Title: Zea mays LOC103643355 (30S ribosomal protein S5 chloroplastic)

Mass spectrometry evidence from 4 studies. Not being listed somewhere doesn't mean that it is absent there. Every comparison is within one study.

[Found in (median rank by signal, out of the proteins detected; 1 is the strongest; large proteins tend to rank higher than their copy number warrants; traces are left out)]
- leaf	#360 of 1500 (3 studies, 260 to 450)
- leaf (Zea mays with Bipolaris maydis)	#290 of 680 (1 study)

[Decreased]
- low nitrogen (10% N) vs high nitrogen (100% N) [leaves of popcorn inbred line P2 (high nitrogen use efficiency) at V6 stage]: 1.6-fold (n=3)
- PEG osmotic stress vs control in sensitive line [leaves of popcorn maize seedlings of the osmotic-sensitive inbred line 1877-3]: 4.6-fold (n=3)